MGAL_10B021916 – 6-phosphogluconate dehydrogenase, decarboxylating in Mytilus galloprovincialis

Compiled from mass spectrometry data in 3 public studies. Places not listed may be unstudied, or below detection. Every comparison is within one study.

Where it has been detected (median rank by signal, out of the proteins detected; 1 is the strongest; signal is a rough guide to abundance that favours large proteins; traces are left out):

- gill	#130 of 3600 (1 study)
- hemocytes	#110 of 1100 (1 study)
- oocytes	#1700 of 2700 (1 study)